# Oryza sativa Probable AMP deaminase (AMPD)

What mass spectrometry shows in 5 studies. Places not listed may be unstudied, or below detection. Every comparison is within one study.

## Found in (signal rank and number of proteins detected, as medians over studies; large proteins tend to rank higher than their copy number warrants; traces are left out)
* leaf (Oryza sativa with Magnaporthe oryzae) — no. 940 of 2300 (1 study)
* leaf — no. 2500 of 6800 (4 studies, 1400 to 3100)
* seed — no. 2800 of 6000 (1 study)

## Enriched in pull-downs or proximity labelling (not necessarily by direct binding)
* pull-downs from native extracts of 2-week-old rice seedlings; pull-down from GPX1-overexpressing line vs wild type: 3.7× (n=3)